BCAT1 Branched-chain-amino-acid aminotransferase, cytosolic, Homo sapiens [P54687] (entries 1 to 223 of 670)

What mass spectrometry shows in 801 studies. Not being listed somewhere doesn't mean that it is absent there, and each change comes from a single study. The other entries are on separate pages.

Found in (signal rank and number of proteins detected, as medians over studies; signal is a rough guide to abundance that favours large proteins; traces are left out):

KURAMOCHI cells; rank 34 of 5100 (1 study)
articular chondrocytes; rank 140 of 7200 (1 study)
IMR-90 cells; rank 180 of 7500 (1 study)
endometrium; rank 130 of 4000 (1 study)
OVSAHO cells; rank 170 of 5000 (1 study)
gastric cancer cell lines; rank 230 of 7500 (1 study)
Mast97 cells; rank 260 of 8700 (1 study)
MAST109 cells; rank 320 of 8700 (1 study)
neural stem cells; rank 340 of 8400 (2 studies, 230 to 460)
KCNR cells; rank 360 of 8700 (1 study)
cartilage chondrocytes; rank 220 of 3100 (1 study)
RS4;11 cells; rank 350 of 5800 (1 study)
2102Ep cells; rank 260 of 3200 (1 study)
IMR-32 cells; rank 270 of 3200 (1 study)
KGN cells; rank 320 of 4100 (3 studies, 250 to 480)
LUHMES cells; rank 350 of 4700 (2 studies, 280 to 410)
iPSC-derived endothelial cells; rank 470 of 6700 (1 study)
iPSC-derived midbrain progenitor cells; rank 470 of 6700 (1 study)
patient-derived glioblastoma cells; rank 380 of 4100 (1 study)
NT2 cells; rank 490 of 6100 (2 studies, 450 to 530)
COR-L24 cells; rank 580 of 8500 (1 study)
trophoblast stem cells; rank 470 of 5200 (2 studies, 440 to 510)
hippocampal graft (Homo sapiens with Mus musculus); rank 590 of 7600 (1 study)
Ramos cells; rank 460 of 4500 (5 studies, 230 to 1200)
lentoid bodies; rank 650 of 8700 (1 study)
induced neurons; rank 550 of 5900 (5 studies, 220 to 1400)
SK-N-BE(2)-C cells; rank 490 of 4700 (1 study)
osteosarcoma cells; rank 600 of 7100 (1 study)
BE(2)-C cells; rank 540 of 5400 (2 studies, 470 to 610)
choroid plexus organoids; rank 590 of 6300 (1 study)
iPSC-derived neurons; rank 610 of 6800 (6 studies, 500 to 850)
embryonic stem cells; rank 680 of 7100 (6 studies, 460 to 1200)
cholangiocytes; rank 700 of 7500 (1 study)
lung microvascular endothelial cells; rank 550 of 4600 (1 study)
amnion; rank 380 of 2100 (1 study)
ovarian tumor; rank 710 of 7300 (3 studies, 690 to 900)
HD-MB03 cells; rank 550 of 4300 (2 studies, 490 to 610)
placenta barrier model; rank 710 of 7000 (1 study)
OVCAR-8 cells; rank 660 of 6000 (3 studies, 360 to 930)
MO3.13 cells; rank 380 of 2000 (3 studies, 300 to 550)
HMy2.C1R cells; rank 750 of 7700 (1 study)
blastocyst; rank 650 of 5800 (1 study)
exocrine pancreas; rank 660 of 5800 (2 studies, 560 to 760)
dermal lymphatic endothelial cells; rank 590 of 4600 (1 study)
H9 embryonic stem cells; rank 610 of 4600 (1 study)
EA.hy926 cells; rank 840 of 7900 (2 studies, 590 to 1100)
iPSC-derived cardiomyocyte differentiation culture; rank 620 of 4400 (1 study)
LPS141 cells; rank 780 of 6600 (1 study)
H460 cells; rank 780 of 6500 (1 study)
NCH82 cells; rank 490 of 2600 (1 study)
MOLT-4 cells; rank 730 of 5600 (2 studies, 720 to 740)
induced pluripotent stem cells; rank 820 of 7000 (20 studies, middle half 580 to 1200)
pancreas; rank 520 of 2600 (5 studies, 350 to 790)
ME-1 cells; rank 800 of 5800 (1 study)
brain endothelial cells; rank 980 of 8500 (1 study)
giant cell tumor of bone cells; rank 890 of 7000 (1 study)
articular cartilage; rank 660 of 3800 (2 studies, 330 to 990)
bone marrow mesenchymal progenitor cells; rank 630 of 3500 (1 study)
diffuse intrinsic pontine glioma cells; rank 550 of 2600 (1 study)
lung endothelial cells; rank 1000 of 8500 (1 study)
HAP1 cells; rank 930 of 7000 (12 studies, middle half 770 to 1200)
U2OS cells; rank 830 of 5200 (18 studies, middle half 720 to 1100)
umbilical vein endothelial cells; rank 840 of 5400 (5 studies, 740 to 1400)
cytotrophoblast progenitor cells; rank 630 of 2900 (1 study)
HFFF-TERT fibroblasts (Homo sapiens with human cytomegalovirus); rank 890 of 5800 (1 study)
iPSC-derived macrophages; rank 790 of 4500 (4 studies, 270 to 1900)
A2780 cells; rank 920 of 6100 (4 studies, 830 to 2100)
RD cells; rank 1000 of 7700 (2 studies)
iPSC-derived myoblasts; rank 900 of 5700 (1 study)
K562 cells; rank 920 of 5900 (23 studies, middle half 790 to 1200)
stem cell-derived cerebral organoids; rank 890 of 5600 (1 study)
lymphoma cell lines; rank 1100 of 9100 (1 study)
cartilage; rank 300 of 620 (1 study)
A673 cells; rank 920 of 5900 (2 studies, 730 to 1100)
liver endothelial cells; rank 1100 of 8400 (1 study)
trophectoderm-like cells; rank 1100 of 8600 (1 study)
granulosa cells; rank 780 of 4000 (4 studies, 380 to 1500)
kidney endothelial cells; rank 1100 of 8500 (1 study)
SaOS-2 cells; rank 910 of 5400 (2 studies, 830 to 1000)
SK-N-BE(2) cells; rank 1000 of 6600 (2 studies, 990 to 1000)
SW1990 cells; rank 1100 of 7000 (1 study)
neural progenitor cells; rank 960 of 5700 (5 studies, 320 to 2200)
SeAx cells; rank 760 of 3500 (1 study)
teratoma; rank 770 of 3400 (1 study)
H226 cells; rank 740 of 3100 (1 study)
mesenchymal stem cells; rank 1100 of 6300 (3 studies, 840 to 1600)
imBMEP-A cells; rank 800 of 3500 (1 study)
mobilized peripheral blood CD34+ cells; rank 1200 of 8300 (1 study)
HEK293 Flp-In cells; rank 1300 of 8400 (1 study)
SU.86.86 cells; rank 1200 of 7900 (1 study)
LOUCY cells; rank 830 of 3600 (1 study)
iPS cells; rank 850 of 3800 (4 studies, 740 to 1200)
U-87 MG cells; rank 990 of 5200 (4 studies, 800 to 1300)
KG-1a cells; rank 1100 of 6000 (1 study)
cardiac endothelial cells; rank 1300 of 8400 (1 study)
HUVEC; rank 1100 of 6500 (5 studies, 400 to 1600)
T2 cells; rank 960 of 4700 (1 study)
Ewing sarcoma cells; rank 1200 of 7300 (1 study)
bone marrow mesenchymal stromal cells; rank 970 of 4800 (2 studies, 530 to 1400)
cancer-associated fibroblasts; rank 1200 of 6700 (2 studies, 860 to 1400)
Flp-In 293 cells; rank 1200 of 7700 (1 study)
Caco-2 cells; rank 1100 of 5700 (4 studies, 710 to 3100)
brain microvascular endothelial cells; rank 980 of 4900 (5 studies, 910 to 1200)
blood outgrowth endothelial cells; rank 1300 of 8300 (1 study)
SK-N-BE(2) cells (Homo sapiens with Human alphaherpesvirus 3); rank 1100 of 5600 (1 study)
SK-MEL-147 cells; rank 1300 of 8000 (1 study)
CCRF-CEM cells; rank 860 of 3600 (1 study)
Jurkat cells; rank 1100 of 6300 (16 studies, middle half 850 to 1500)
JeKo-1 cells; rank 1100 of 5500 (1 study)
HSB-2 cells; rank 830 of 3300 (1 study)
iPSC-derived astrocytes (Homo sapiens with JC polyomavirus); rank 1300 of 7600 (1 study)
internal thoracic artery endothelial cells; rank 810 of 3000 (1 study)
HFFF-TERT fibroblasts; rank 1200 of 6900 (2 studies, 1200 to 1300)
SNU-387 cells; rank 1200 of 6300 (2 studies, 820 to 1500)
CFPAC-1 cells; rank 700 of 2300 (1 study)
iPSC-derived cardiac cells; rank 1200 of 6800 (1 study)
differentiated neural progenitor cells; rank 1100 of 5900 (1 study)
dental pulp stem cells; rank 980 of 4400 (1 study)
WI-38 cells; rank 750 of 2500 (1 study)
neuroblastoma cells; rank 780 of 2700 (2 studies, 500 to 1100)
LS180 cells; rank 1600 of 11000 (1 study)
coronary artery smooth muscle cells; rank 910 of 3600 (2 studies, 710 to 1100)
OSU-CLL cells; rank 440 of 840 (1 study)
MOLM-13 cells; rank 1100 of 4800 (4 studies, 550 to 1600)
aortic smooth muscle cells; rank 1100 of 5300 (1 study)
iPSC-derived dopaminergic neurons; rank 1400 of 8800 (1 study)
AC16 cells; rank 1200 of 6500 (2 studies, 950 to 1500)
pancreatic stellate cells; rank 810 of 2800 (2 studies, 710 to 900)
maternal-fetal contact region; rank 540 of 1200 (1 study)
HFFF-TERT fibroblasts (Homo sapiens with Vaccinia virus); rank 1300 of 6900 (2 studies)
bone marrow mesenchymal stem cells; rank 980 of 4000 (3 studies, 420 to 1900)
BJ-5ta cells; rank 1200 of 6400 (1 study)
cerebral organoids; rank 1200 of 5700 (8 studies, middle half 1100 to 1500)
MDA-MB-231-LM2 cells; rank 1200 of 5600 (1 study)
CHP-212 cells; rank 680 of 1900 (1 study)
SU-DIPGXIII cells; rank 810 of 2600 (1 study)
embryo; rank 550 of 1200 (1 study)
coronary artery endothelial cells; rank 1000 of 3900 (4 studies, 550 to 1200)
Ewing sarcoma xenograft tumors (Homo sapiens with Mus musculus); rank 1200 of 5600 (1 study)
ACHN cells; rank 940 of 3400 (1 study)
carotid atherosclerotic plaque; rank 1100 of 4400 (1 study)
SET-2 cells; rank 1200 of 5900 (1 study)
KBM-7 cells; rank 1400 of 7500 (1 study)
glioma stem cells; rank 1500 of 8500 (2 studies, 460 to 2600)
sonicate fluid; rank 710 of 1900 (2 studies, 560 to 860)
microglia; rank 1400 of 7200 (1 study)
Caki-1 cells; rank 870 of 2800 (2 studies, 690 to 1000)
hematopoietic stem cells; rank 970 of 3500 (1 study)
MEG-01 cells; rank 1400 of 7300 (2 studies, 1300 to 1500)
iPSC-derived cortical neurons; rank 1200 of 5500 (2 studies, 950 to 1500)
iPSC-derived neuronal cells; rank 1500 of 7600 (1 study)
foreskin fibroblasts; rank 920 of 3000 (3 studies, 580 to 3300)
NIH:OVCAR-3 cells; rank 1200 of 4900 (1 study)
adipose-derived stem cells; rank 940 of 3100 (1 study)
UT-7 cells; rank 1300 of 5900 (1 study)
KARPAS-45 cells; rank 990 of 3400 (1 study)
tonsil; rank 1200 of 5000 (1 study)
iPSC-derived midbrain dopaminergic neurons; rank 1400 of 6800 (2 studies, 1100 to 1700)
aortic endothelial cells; rank 1400 of 6100 (2 studies, 1300 to 1400)
intervertebral disc (Homo sapiens with Mycobacterium tuberculosis); rank 650 of 1400 (1 study)
iPSC-derived neural stem cells (Homo sapiens with Dengue virus); rank 670 of 1500 (1 study)
embryoid bodies; rank 1500 of 7200 (1 study)
MRC-5 cells; rank 1200 of 4700 (2 studies, 900 to 1500)
iPSC-derived podocytes; rank 1000 of 3400 (1 study)
myoblasts; rank 920 of 2700 (2 studies, 750 to 1100)
RPE1 cells; rank 980 of 3000 (5 studies, 720 to 1400)
retinal pigment epithelium; rank 1500 of 7100 (1 study)
macrophages; rank 1100 of 3600 (2 studies, 290 to 1900)
HLE-B3 cells; rank 1200 of 4600 (1 study)
renal proximal tubular epithelial cells (Homo sapiens with BK polyomavirus); rank 1600 of 7500 (1 study)
ARPE-19 cells; rank 1500 of 6600 (2 studies, 600 to 2300)
neural stem cell spheroids; rank 940 of 2600 (1 study)
H1792 cells; rank 980 of 2900 (1 study)
endothelial colony forming cells; rank 1700 of 8300 (1 study)
synovial fibroblasts; rank 1200 of 4100 (2 studies, 990 to 1300)
DU145 cells; rank 1400 of 6200 (2 studies, 1100 to 1800)
SH-SY5Y cells; rank 1600 of 7300 (14 studies, middle half 1100 to 1900)
B-ALL cells; rank 780 of 1800 (1 study)
NALM-6 cells; rank 1700 of 8100 (1 study)
1321N1 cells; rank 1900 of 11000 (1 study)
iPSC-derived neural stem cells; rank 710 of 1500 (1 study)
MRC-5 cells (Homo sapiens with Simian adenovirus Y25 with Severe acute respiratory syndrome coronavirus 2); rank 1400 of 5900 (1 study)
JHOC-5 cells; rank 1500 of 6900 (2 studies, 1300 to 1700)
renal proximal tubular epithelial cells; rank 1600 of 7500 (1 study)
osteoblasts; rank 1600 of 7100 (1 study)
myoblasts (Homo sapiens with Zika virus); rank 1100 of 3300 (1 study)
iPSC-derived astrocytes; rank 1600 of 6800 (4 studies, 400 to 4700)
HEL92.1.7 cells; rank 1400 of 5800 (1 study)
glioblastoma cells; rank 1300 of 5000 (6 studies, 460 to 4300)
iPSC-derived cardiomyocytes; rank 1500 of 6400 (4 studies, 660 to 1700)
ES-2 cells; rank 1300 of 4800 (1 study)
BeWo b30 cells; rank 1200 of 4000 (1 study)
NB1 cells; rank 1700 of 8300 (2 studies, 1300 to 2100)
PLB-985 cells; rank 1500 of 5900 (1 study)
trophectoderm stem cells; rank 1000 of 3000 (1 study)
HK-2 cells (Homo sapiens with Severe acute respiratory syndrome coronavirus 2); rank 1200 of 4300 (1 study)
kidney tubular epithelial cells; rank 1800 of 9200 (1 study)
U251 cells; rank 1600 of 6600 (2 studies, 1400 to 1700)
QBI-293 cells; rank 1600 of 7000 (1 study)
monocyte-derived macrophages; rank 1400 of 5700 (7 studies, 520 to 2600)
olfactory neuroepithelial cells; rank 1100 of 2900 (1 study)
iPSC-derived neural cells; rank 1800 of 8300 (1 study)
NB4 cells; rank 1500 of 6000 (1 study)
T24 cells; rank 1700 of 7700 (2 studies, 1300 to 2100)
SIG-M5 cells; rank 1500 of 5800 (1 study)
pancreatic cancer cells; rank 1600 of 6300 (1 study)
A1847 cells; rank 1300 of 4400 (1 study)
cardiac fibroblasts; rank 1100 of 3200 (2 studies, 800 to 1500)
NLF cells; rank 1200 of 3600 (1 study)
myotubes; rank 1200 of 3500 (2 studies, 770 to 1600)
KG-1 cells; rank 1600 of 6000 (1 study)
OCI-AML5 cells; rank 1500 of 5900 (1 study)
GSC456 glioblastoma stem cells; rank 1700 of 7000 (1 study)
iPSC-derived neural stem cells (Homo sapiens with Zika virus); rank 780 of 1500 (1 study)
SUM159PT cells; rank 1500 of 5600 (5 studies, 1100 to 1900)
intervertebral disc; rank 760 of 1400 (1 study)
SK-N-SH cells (Homo sapiens with Severe acute respiratory syndrome coronavirus 2); rank 1400 of 4600 (1 study)
HFFF2 cells; rank 1700 of 6700 (1 study)
ALL-SIL cells; rank 1200 of 3300 (1 study)
melanoma; rank 1800 of 7300 (1 study)
BLM cells; rank 1800 of 7700 (1 study)
substantia nigra; rank 1500 of 5000 (2 studies, 1400 to 1600)
A375R cells; rank 1600 of 5600 (1 study)